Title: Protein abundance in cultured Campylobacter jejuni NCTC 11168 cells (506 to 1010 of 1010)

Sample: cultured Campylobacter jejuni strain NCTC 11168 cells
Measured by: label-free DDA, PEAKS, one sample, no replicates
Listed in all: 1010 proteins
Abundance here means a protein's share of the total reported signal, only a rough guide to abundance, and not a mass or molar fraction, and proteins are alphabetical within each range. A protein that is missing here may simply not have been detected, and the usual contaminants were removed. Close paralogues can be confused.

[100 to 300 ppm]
Argininosuccinate lyase (argH); ATP-binding protein (Cj0063c); Integral membrane protein with haemolysin domain (Cj0183); GatB/Yqey family protein (Cj0573); NLPA family lipoprotein (Cj0770c); Periplasmic protein (Cj0909); Cytochrome C (Cj1020c); Peptidase (Cj1087c); PAS domain containing signal-transduction sensor protein (Cj1191c); Exodeoxyribonuclease (exoA); DNA translocase FtsK (ftsK); 3-isopropylmalate dehydratase large subunit (leuC); Diaminopimelate decarboxylase (lysA); Molybdopterin molybdenumtransferase (moeA2); Protein-methionine-sulfoxide reductase catalytic subunit MsrP (msrP); Pantothenate synthetase (panC); Bifunctional chorismate mutase/prephenate dehydratase (pheA); Ribulose-phosphate 3-epimerase (rep); Thiazole biosynthesis protein ThiH (thiH).

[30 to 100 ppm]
2-acylglycerophosphoethanolamine acyltransferase / acyl-acyl carrier protein synthetase (aas); Adenine phosphoribosyltransferase (apt); ATP synthase subunit b (atpF); ATP synthase gamma chain (atpG); Ferric enterobactin uptake receptor (cfrA); protein-glutamate methylesterase (cheB'); HD domain-containing protein (Cj0015c); Fumarylacetoacetate (FAA) hydrolase family protein (Cj0021c); family transmembrane symporter (Cj0025c); DUF2130 domain-containing protein (Cj0036); Flagellar Assembly Protein A N-terminal region domain-containing protein (Cj0044c); Cytokinin riboside 5'-monophosphate phosphoribohydrolase (Cj0054c); Amino acid recemase (Cj0085c); Periplasmic protein (Cj0093); ParA family protein (Cj0100); Periplasmic protein (Cj0111); Membrane protein (Cj0124c); Periplasmic protein (Cj0162c); Nicotinate phosphoribosyltransferase (Cj0230c); Uncharacterized protein (Cj0254); SAM-dependent methyltransferase (Cj0261c); HAD-superfamily hydrolase subfamily IIA (Cj0315); Endoribonuclease L-PSP family protein (Cj0327).
Nucleoside hydrolase (Cj0340); Transmembrane protein (Cj0352); Ferredoxin domain-containing integral membrane protein (Cj0369c); Nucleotide-binding protein Cj0374 (Cj0374); Transmembrane protein (Cj0390); Hydrogenase-4 component G (Cj0391c); ATP/GTP binding protein (Cj0411); ATP/GTP binding protein (Cj0412); beta-lactamase (Cj0413); Probable ATP-binding protein YbiT (Cj0426); NUDIX hydrolase family protein (Cj0447); HP0268 domain-containing protein (Cj0459c); Zinc protease-like protein (Cj0463); Oxidoreductase (Cj0504c); Periplasmic protein (Cj0515); Periplasmic protein (Cj0530); DUF2018 family protein (Cj0539); Periplasmic protein (Cj0561c); Lipoprotein (Cj0591c); OmpA family membrane protein (Cj0599); Amidohydrolase (Cj0605); Secretion protein HlyD (Cj0606); Aminopeptidase (Cj0653c).
site-specific DNA-methyltransferase (adenine-specific) (Cj0690c); Cupin domain-containing protein (Cj0761); ATPase (Cj0800c); Zinc protease (Cj0805); Lipoprotein (Cj0842); Secreted transglycosylase (Cj0843c); Uncharacterized metallophosphoesterase Cj0846 (Cj0846); Uncharacterized protein (Cj0881c); Transcriptional regulator (Cj0883c); Periplasmic protein (Cj0910); Periplasmic protein (Cj0944c); Periplasmic protein (Cj0964); Acyl-CoA thioester hydrolase (Cj0965c); Membrane protein (Cj0989); Glycolate oxidase iron-sulfur subunit (Cj0991c); UPF0763 protein Cj0993c (Cj0993c); Membrane bound ATPase (Cj1005c); Uncharacterized protein (Cj1036c); Integral membrane protein (Cj1053c); Sulfatase family protein (Cj1055c); Carbon-nitrogen hydrolase family protein (Cj1056c); CinA-like protein (Cj1062); Lipoprotein (Cj1090c).
Sec translocon accessory complex subunit YajC (Cj1094c); Phosphatidylserine decarboxylase-related protein (Cj1115c); Predicted 3'-5' exonuclease PolB-like domain-containing protein (Cj1132c); Glycosyltransferase (Cj1136); NLPA family lipoprotein (Cj1200); Peptidase M23 family protein (Cj1215); Iron-binding protein (Cj1224); phosphoglycolate phosphatase (Cj1233); Peptidase M23 family protein (Cj1235); Invasion antigen CiaC (Cj1242); Radical SAM domain protein (Cj1244); Uncharacterized protein (Cj1249); ABC transporter ATP-binding protein (Cj1277c); SAM domain containing methyltransferase (Cj1300); Amino acid activating enzyme (Cj1307); Methyltransferase (Cj1325); Nucleotide phosphoribosyltransferase (Cj1370); Periplasmic protein (VacJ homolog) (Cj1371); Ferredoxin (Cj1377c); cytidylyltransferase (Cj1416c); 4Fe-4S cluster-binding domain-containing protein (Cj1433c); Sugar transferase (Cj1438c); Uncharacterized protein (Cj1459).
Flagellar protein FlgN (Cj1465); DNA 3'-5' helicase (Cj1481c); Lipoprotein (Cj1483c); Regulatory protein (Cj1507c); Periplasmic protein (Cj1532); NAD(P)-binding domain-containing protein (Cj1555c); NADH dehydrogenase (Cj1574c); Peptide ABC-transport system periplasmic peptide-binding protein (Cj1584c); HTH HARE-type domain-containing protein (Cj1602); NifU protein homolog (Cj1639); ABC transport system ATP-binding protein (Cj1663); Periplasmic protein (Cj1668c); Acetyltransferase (Cj1715); Uncharacterized protein (Cj1720); Outer membrane protein (Cj1721c); site-specific DNA-methyltransferase (adenine-specific) (cjeI); Chaperone protein ClpB (clpA); Outer membrane component of efflux system (Multidrug efflux system CmeDEF) (cmeD); Magnesium transport protein CorA (corA); Peptide transporter CstA (cstA); 3'(2') 5-bisphosphonucleoside 3'(2')-phosphohydrolase (cysQ); Cysteine--tRNA ligase (cysS); D-alanine--D-alanine ligase (ddl).
GTPase Der (der); Chromosomal replication initiator protein DnaA (dnaA); Replicative DNA helicase (dnaB); dUTPase (dut); 1-deoxy-D-xylulose-5-phosphate synthase (dxs); Beta-ketoacyl-[acyl-carrier-protein] synthase III (fabH); Flagellin (flaD); Flagellar protein (flaG); Flagellar basal-body rod protein FlgG (flgG); Flagellar biosynthesis protein FlhA (flhA); Flagellar motor switch protein FliG (fliG); Flagellar motor switch protein FliM (fliM); Methionyl-tRNA formyltransferase (fmt); Signal recognition particle receptor FtsY (ftsY); Glycolate oxidase subunit D (glcD); Phosphoglucosamine mutase (glmM); Glutamate synthase (gltB); Guanylate kinase (gmk); Glycerol-3-phosphate dehydrogenase [NAD(P)+] (gpsA); D-glycero-alpha-D-manno-heptose 7-phosphate kinase (hddA); Capsular polysaccharide heptosyltransferase (hddC); Glutamyl-tRNA reductase (hemA); Ferrochelatase (hemH).
Histidine biosynthesis bifunctional protein HisB (hisB); Imidazole glycerol phosphate synthase subunit HisH 2 (hisH2); Histidine--tRNA ligase (hisS); site-specific DNA-methyltransferase (adenine-specific) (hsdM); Type I restriction enzyme endonuclease subunit (hsdR); Hydrogenase isoenzymes formation protein (hypC); Hydrogenase isoenzymes formation protein (hypD); Threonine dehydratase biosynthetic (ilvA); Acetolactate synthase (ilvI); Translation initiation factor IF-1 (infA); Bifunctional enzyme IspD/IspF (ispDF); 4-hydroxy-3-methylbut-2-enyl diphosphate reductase (ispH); K+ uptake protein (ktrA); L-lactate dehydrogenase (ldh); CMP-N,N'-diacetyllegionaminic acid synthase (legF); N,N'-diacetyllegionaminic acid synthase (legI); Elongation factor 4 (lepA); 3-isopropylmalate dehydrogenase (leuB); DNA ligase (ligA); Branched-chain amino-acid ABC transport system ATP-binding protein (livF); Branched-chain amino-acid ABC transport system ATP-binding protein (livG); Outer-membrane lipoprotein carrier protein (lolA); Acyl-[acyl-carrier-protein]--UDP-N-acetylglucosamine O-acyltransferase (lpxA).
DUF2920 family protein (maf7); Transcription-repair-coupling factor (mfd); Endolytic murein transglycosylase (mltG); Molybdopterin converting factor subunit 1 (moaD); Molybdopterin synthase catalytic subunit (moaE); Molybdopterin-guanine dinucleotide biosynthesis protein (mobB); Molybdopterin molybdenumtransferase (moeA); Molybdopterin biosynthesis protein (moeB); Homolog of E. coli rod shape-determining protein (mreC); Peptide methionine sulfoxide reductase MsrA (mrsA); UDP-N-acetylmuramate--L-alanine ligase (murC); UDP-N-acetylmuramoyl-L-alanyl-D-glutamate--2,6-diaminopimelate ligase (murE); NH(3)-dependent NAD(+) synthetase (nadE); Chaperone NapD (napD); Cytochrome c-type protein (nrfH); NADH-quinone oxidoreductase subunit D (nuoD); GTPase Obg (obg); Protein-L-isoaspartate O-methyltransferase (pcm); Pyridoxine 5'-phosphate synthase (pdxJ); Ubiquinol-cytochrome C reductase cytochrome B subunit (petB); Paralysed flagellum protein (pflA); Glucose-6-phosphate isomerase (pgi); Undecaprenyl-diphosphooligosaccharide--protein glycotransferase (pglB).
GalNAc-alpha-(1->4)-GalNAc-alpha-(1->3)-diNAcBac-PP-undecaprenol alpha-1,4-N-acetyl-D-galactosaminyltransferase (pglH); N-acetylgalactosamine-N,N'-diacetylbacillosaminyl-diphospho-undecaprenol 4-alpha-N-acetylgalactosaminyltransferase (pglJ); DNA polymerase I (polA); UDP-4-amino-4,6-dideoxy-N-acetyl-beta-L-altrosamine transaminase (pseC); PseD protein (pseD); PseE protein (pseE); Pseudaminic acid synthase (pseI); Protease (pspA); Oxidoreductase (Flagellin modification) (ptmA); N5-carboxyaminoimidazole ribonucleotide mutase (purE); Phosphoribosylformylglycinamidine synthase subunit PurQ (purQ); Phosphoribosylformylglycinamidine synthase subunit PurS (purS); Dihydroorotase (pyrC); Dihydroorotase (pyrC2); NADPH-dependent 7-cyano-7-deazaguanine reductase (queF); DNA repair protein RecN (recN); Endolytic peptidoglycan transglycosylase RlpA (rlpA); Ribonuclease J (rnj); Large ribosomal subunit protein uL11 (rplK); Large ribosomal subunit protein uL14 (rplN); Large ribosomal subunit protein uL23 (rplW); Large ribosomal subunit protein bL28 (rpmB); Large ribosomal subunit protein uL29 (rpmC).
Large ribosomal subunit protein bL32 (rpmF); Large ribosomal subunit protein bL33 (rpmG); Small ribosomal subunit protein uS4 (rpsD); Small ribosomal subunit protein uS11 (rpsK); Small ribosomal subunit protein uS13 (rpsM); Small ribosomal subunit protein bS16 (rpsP); Ribosomal silencing factor RsfS (rsfS); Holliday junction branch migration complex subunit RuvB (ruvB); succinate dehydrogenase (sdhB); Protein translocase subunit SecY (secY); Sec-independent protein translocase protein TatB (tatB); Queuine tRNA-ribosyltransferase (tgt); Triosephosphate isomerase (tpiA); Indole-3-glycerol phosphate synthase (trpC); 3-octaprenyl-4-hydroxybenzoate carboxy-lyase (ubiD); Ubiquinone/menaquinone biosynthesis C-methyltransferase UbiE (ubiE); Uracil-DNA glycosylase (ung); UvrABC system protein A (uvrA); UvrABC system protein B (uvrB); Altronate hydrolase N-terminus (uxaA').

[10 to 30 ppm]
Alanine racemase (alr); L-asparagine amidohydrolase (ansA); Acetylglutamate kinase (argB); Acetylornithine aminotransferase (argD); 3-phosphoshikimate 1-carboxyvinyltransferase (aroA); Chorismate synthase (aroC); Shikimate dehydrogenase (NADP(+)) (aroE); Shikimate kinase (aroK); Adenosylmethionine-8-amino-7-oxononanoate aminotransferase (bioA); CAS2_BOVIN; CRISPR-associated endonuclease Cas9 (cas9); Cytolethal distending toxin B (cdtB); Periplasmic protein (cgpA); Chemotaxis protein methyltransferase (cheR); Monohaem cytochrome C (Cj0004c); Iron-binding protein (Cj0045c); Ribosomal RNA small subunit methyltransferase E (Cj0156c); 6-carboxy-5 6 7 8-tetrahydropterin synthase (Cj0159c); PhnA domain protein (Cj0185c); Acetyltransferase (Cj0225); Integral membrane protein (Cj0267c); Periplasmic protein (Cj0376); Nucleoside triphosphate pyrophosphatase (Cj0507); Amidohydrolase family protein (Cj0556); DNA/RNA non-specific endonuclease (Cj0594c); ADP/GDP-polyphosphate phosphotransferase (Cj0604).
Outer membrane efflux protein (Cj0608); Periplasmic protein (Cj0610c); Lipoprotein (Cj0628); Periplasmic protein (Cj0633); 3-deoxy-D-manno-octulosonate 8-phosphate phosphatase KdsC (Cj0647); OstA family protein (Cj0649); ABC-transporter ATP-binding protein (Cj0669); Membrane protein (Cj0691); GTP cyclohydrolase 1 type 2 homolog (Cj0705); KH domain-containing protein (Cj0711); peptide chain release factor N(5)-glutamine methyltransferase (Cj0722c); Integral membrane zinc-metalloprotease (Cj0723c); Metallo-beta-lactamase domain-containing protein (Cj0760); Uncharacterized protein (Cj0839c); Periplasmic protein (Cj0879c); Hydrolase (Cj0915); ABC-type amino-acid transporter permease protein (Cj0920c); Permease (Cj0941c); Carbon-nitrogen hydrolase (Cj0947c); Peptidyl-arginine deiminase family protein (Cj0949c); DnaJ-like protein (Cj0954c); RNA-binding protein KhpB N-terminal domain-containing protein (Cj0957c); Transcriptional regulator (LysR family) (Cj1000); MiaB-like tRNA modifying enzyme (Cj1006c); Mechanosensitive ion channel family protein (Cj1007c); Conserved hypothetical proetin Cj1009c (Cj1009c).
Exodeoxyribonuclease VII small subunit (Cj1057c); Acetyltransferase (Cj1063); Lipoprotein (Cj1074c); ATP/GTP-binding protein (Cj1084c); Phosphate transporter (Cj1194); Purine nucleoside phosphorylase Cj1217c (Cj1217c); histidine kinase (Cj1226c); Periplasmic protein (Cj1240c); Membrane protein (Cj1245c); protein-tyrosine-phosphatase (Cj1258); Peptidase M23 family protein (Cj1275c); Integral membrane protein (Cj1276c); HAD-superfamily phosphatase subfamily IIIC (Cj1302); Putative 3-oxoacyl-[acyl-carrier-protein] synthase 3 (Cj1303); DUF2920 family protein (Cj1306c); Nucleotide sugar dehydratase (Cj1319); Aminotransferase (DegT family) (Cj1320); Sugar-phosphate nucleotide transferase (Cj1329); 6-hydroxymethylpterin diphosphokinase MptE-like domain-containing protein (Cj1340c); Integral membrane protein (Cj1356c); Nucleotidyltransferase (Cj1367c); Periplasmic protein (Cj1372); Cytidine diphosphoramidate kinase (Cj1415c); Sugar transferase (Cj1422c); Sugar transferase (Cj1432c); Ornithine carbamoyltransferase (Cj1460).
histidine kinase (Cj1492c); Integral membrane protein (Cj1500); Allophanate hydrolase subunit 1 (Cj1542); Allophanate hydrolase subunit 2 (Cj1543); NADH-ubiquinone oxidoreductase chain E (Cj1575c); D-lactate dehydrogenase (cytochrome) (Cj1585c); DUF4261 domain-containing protein (Cj1627c); ATP-binding protein (Cj1633); Iron permease (Cj1658); Lipoprotein (Cj1677); Uncharacterized protein (Cj1679); Nucleoside phosphorylase domain-containing protein (Cj1712); tRNA U34 carboxymethyltransferase (cmoB); Phosphopantetheine adenylyltransferase (coaD); Type III pantothenate kinase (coaX); Translational regulator CsrA (csrA); Cytochrome bd oxidase subunit I (cydA); Diaminopimelate epimerase (dapF); Two-component regulator (dccR); Peptide deformylase (def); Coenzyme A biosynthesis bifunctional protein CoaBC (dfp); Chaperone protein DnaJ (dnaJ); Exonuclease dna polymerase III epsilon subunit (dnaQ); histidine kinase (flgS); RNA polymerase sigma factor for flagellar operon (fliA); Flagellar motor switch protein FliN (fliY).
Bifunctional protein FolD (folD); Oxygen-independent coproporphyrinogen III oxidase (hemN); 1-(5-phosphoribosyl)-5-[(5-phosphoribosylamino)methylideneamino] imidazole-4-carboxamide isomerase (hisA); Imidazole glycerol phosphate synthase subunit hisF1 (hisF1); Histidine biosynthesis bifunctional protein HisIE (hisI); Hydrogenase maturation protease (hydD); Hydrogenase maturation factor HypA (hypA); Hydrogenase isoenzymes formation protein (hypE); Carbamoyltransferase (hypF); Acetolactate synthase small subunit (ilvH); Catalase (katA); GDP/UDP-N,N'-diacetylbacillosamine 2-epimerase (hydrolyzing) (legG); 2-isopropylmalate synthase (leuA); 3-isopropylmalate dehydratase small subunit (leuD); Apolipoprotein N-acyltransferase (lnt); Lipid-A-disaccharide synthase (lpxB); 6-hydroxymethylpterin diphosphokinase MptE-like domain-containing protein (maf6); tRNA modification GTPase MnmE (mnmE); GTP 3',8-cyclase (moaA); Lipid export ABC transport protein (msbA); Endonuclease MutS2 (mutS); Probable nicotinate-nucleotide adenylyltransferase (nadD); Periplasmic protein (napL); Two-domain bifunctional protein (Beta-1 4-N-acetylgalactosaminyltransferase/CMP-Neu5Ac synthase) (neuA1/cgtA); Endonuclease III (nth); NADH-quinone oxidoreductase subunit B (nuoB).
NADH-quinone oxidoreductase subunit I (nuoI); Peroxide stress regulator (perR); N,N'-diacetylbacillosaminyl-diphospho-undecaprenol alpha-1,3-N-acetylgalactosaminyltransferase (pglA); UDP-N-acetylbacillosamine N-acetyltransferase (pglD); GalNAc(5)-diNAcBac-PP-undecaprenol beta-1,3-glucosyltransferase (pglI); Protein glycosylation K (pglK); Pseudaminic acid cytidylyltransferase (pseF); UDP-2,4-diacetamido-2,4,6-trideoxy-beta-L-altropyranose hydrolase (pseG); Peptidyl-tRNA hydrolase (pth); Formyltetrahydrofolate deformylase (purU); Aspartate carbamoyltransferase catalytic subunit (pyrB); Orotidine 5'-phosphate decarboxylase (pyrF); 7-cyano-7-deazaguanine synthase (queC); DNA repair protein RadA (radA); Nitroreductase (rdxA); Single-stranded-DNA-specific exonuclease RecJ (recJ); Riboflavin synthase (ribA); Ribosomal protein uS12 methylthiotransferase RimO (rimO); Ribosome maturation factor RimP (rimP); Dual-specificity RNA methyltransferase RlmN (rlmN); ATP/GTP-binding protein (rloH); Ribose 5-phosphate isomerase (rpiB); Large ribosomal subunit protein uL22 (rplV); Large ribosomal subunit protein bL27 (rpmA); RNA pyrophosphohydrolase (rppH); Ribosomal RNA small subunit methyltransferase H (rsmH).
Holliday junction branch migration complex subunit RuvA (ruvA); Selenide, water dikinase (selD); Sec-independent protein translocase protein TatA (tatA); Homoserine kinase (thrB); tRNA (guanine-N(7)-)-methyltransferase (trmB); tRNA N6-adenosine threonylcarbamoyltransferase (tsaD); Prephenate dehydrogenase (tyrA); Flavin prenyltransferase UbiX (ubiX); Uracil phosphoribosyltransferase (upp); Lipopolysaccharide heptosyltransferase 1 (waaC).

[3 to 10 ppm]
N-acetylmuramoyl-L-alanine amidase (amiA); Multifunctional Cca protein (cca); Cyclopropane-fatty-acyl-phospholipid synthase (cfa); tRNA-dihydrouridine synthase (Cj0123c); Restriction endonuclease (Cj0140); ABC transporter ATP-binding protein (Cj0142c); YifB family Mg chelatase-like AAA ATPase (Cj0190c); Mechanosensitive ion channel family protein (Cj0238); Sua5 YciO YrdC YwlC family protein (Cj0280); Lipoprotein (Cj0375); Histidine triad (HIT) family protein (Cj0419); Acidic periplasmic protein (Cj0424).
Probable ABC transporter ATP-binding protein PEB1C (Cj0469); Oxidoreductase (Cj0485); Histidine triad (HIT) family protein (Cj0499); Membrane protein (Cj0520); Exporting protein (Cj0540); Polyprenyl synthetase (Cj0541); Uncharacterized protein (Cj0550); Transmembrane protein (Cj0660c); tRNA threonylcarbamoyladenosine biosynthesis protein TsaE (Cj0668); Binding-protein dependent transport system permease protein (Cj0773c); Uncharacterized protein (Cj0787); Hydrolase (Cj0796c).
ABC transport system ATP-binding protein (Cj0888c); Thiamine-phosphate pyrophosphorylase (Cj1043c); GGDEF domain-containing protein (Cj1089c); Copper-transporting ATPase (Cj1161c); ABC transporter ATP-binding protein (Cj1180c); VOC domain-containing protein (Cj1301); Methyltransferase family protein (Cj1426c); Sugar transferase (Cj1434c); PD-(D/E)XK endonuclease-like domain-containing protein (Cj1482c); Two-component regulator (Cj1608); Possible ABC transport system permease (Cj1661); Integral membrane component of efflux system (Multidrug efflux system CmeDEF) (cmeF).
Carboxy-S-adenosyl-L-methionine synthase (cmoA); Serine acetyltransferase (cysE); histidine kinase (dccS); C4-dicarboxylate transport protein (dctA); DNA processing protein A (dprA); interchange protein DsbD (dsbD); 1-deoxy-D-xylulose 5-phosphate reductoisomerase (dxr); Fe(2+) transporter FeoB (feoB); Flagellar P-ring protein (flgI); Flagellum-specific ATP synthase (fliI); Probable ABC transporter ATP-binding protein PEB1C (glnQ); D-glycero-alpha-D-manno-heptose-1,7-bisphosphate 7-phosphatase (gmhB).
Putative imidazole glycerol phosphate synthase subunit hisF2 (hisF2); Heat shock transcriptional regulator (hspR); Lipid A biosynthesis lauroyl acyltransferase (htrB); 3-deoxy-D-manno-octulosonic acid transferase (kdtA); Capsule polysaccharide export ATP-binding protein (kpsT); L-lactate permease (lctP); Signal peptidase I (lepP); Macrolide export ATP-binding/permease protein MacB (macB); Schlafen AlbA-2 domain-containing protein (mloB); Molybdenum cofactor guanylyltransferase (mobA); UDP-N-acetylmuramoylalanine--D-glutamate ligase (murD); NAD kinase (nadK).
Transcriptional regulator (nssR); NADH-quinone oxidoreductase (nuoC); Transcription antitermination protein NusB (nusB); Penicillin-binding protein (pbpC); Ribosomal protein L11 methyltransferase (prmA); Glutamate 5-kinase (proB); ribosyltransferase-isomerase (queA); 7-carboxy-7-deazaguanine synthase (queE); Epoxyqueuosine reductase QueH (queH); Ribosome-binding factor A (rbfA); Ribosome maturation factor RimM (rimM); Ribosomal RNA small subunit methyltransferase I (rsmI).
Guanosine-3' 5'-bis(Diphosphate) 3'-pyrophosphohydrolase (spoT); Thymidylate kinase (tmk); tRNA/tmRNA (uracil-C(5))-methyltransferase (trmA); tRNA (guanine-N(1)-)-methyltransferase (trmD); tRNA pseudouridine synthase D (truD); Lipooligosaccharide heptosyltransferase 2 (waaF); Endoribonuclease YbeY (ybeY).

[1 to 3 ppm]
Probable tautomerase Cj0270 (Cj0270); Fumarate lyase (Cj1394); phosphoglycolate phosphatase (Cj1477c); ABC transport system periplasmic substrate-binding protein (Cj1648); Flagellar hook-associated protein 1 (flgK); Flagellar hook-basal body complex protein FliE (fliE); Glutamate synthase (NADPH) small subunit (gltD); Geranyltranstransferase (ispA); UDP-3-O-acyl-N-acetylglucosamine deacetylase (lpxC); 6-hydroxymethylpterin diphosphokinase MptE-like domain-containing protein (maf3); UDP-N-acetylmuramoyl-tripeptide D-alanyl-D-alanine ligase (murF); Adenine DNA glycosylase (mutY); UDP-N-acetylglucosamine 2-epimerase (neuC1); Selenocysteine-specific elongation factor (selB).